Bcl2l15 – Bcl-2-like protein 15, Mus musculus

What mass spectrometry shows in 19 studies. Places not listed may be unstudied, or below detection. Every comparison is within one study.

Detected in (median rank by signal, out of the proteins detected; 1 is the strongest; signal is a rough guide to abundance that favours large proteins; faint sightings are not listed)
* small intestine	rank 1200 of 6900 (1 study)
* ileum	rank 1200 of 6100 (1 study)
* intestine	rank 2000 of 7800 (2 studies, 1300 to 2600)
* jejunum	rank 1800 of 5400 (3 studies, 1600 to 3900)
* small intestine epithelium	rank 2200 of 4200 (2 studies, 1500 to 2900)
* intestinal organoids	rank 2300 of 4400 (2 studies, 1500 to 3100)
* small cell lung cancer cells	rank 2700 of 5700 (1 study)
* iKras PDAC cells	rank 2600 of 5100 (1 study)
* sperm	rank 2600 of 4600 (2 studies, 2300 to 2800)
* pancreatic cancer cells	rank 4700 of 7100 (1 study)

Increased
* mini-gut organoids grown from mouse Lgr5+ intestinal stem cells in Matrigel; differentiated enterocyte-like state (Wnt inhibition with IWP-2) vs crypt-like state (Wnt stimulation with CHIR99021): 2.8-fold (n=3)
* mini-gut organoids grown in Matrigel from mouse Lgr5+ intestinal stem cells; differentiated (Wnt inhibition, IWP-2) vs crypt-like (Wnt stimulation, CHIR99021): 2.8-fold (n=3)
* small intestinal organoids from VillinCreER T2 Cdk8 flox/flox Cdk19 knockout mice; 4-OHT-induced Cdk8 deletion (Cdk8/19 knockout) vs ethanol vehicle: 2-fold (n=3)
* back skin of adult mice; imiquimod with vehicle gel vs vehicle gel only: quantified only in IMQ + vehicle (n=6)
* 24 h urine collections from adult LRP2(fl/fl);apoE-Cre mice; proximal tubule megalin deletion vs Cre-negative control, before cardiac arrest and CPR: 6.8-fold (n=2)

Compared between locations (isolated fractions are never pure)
* Mus musculus; villi vs crypts, both pair-fed: 5.1-fold higher (n=7)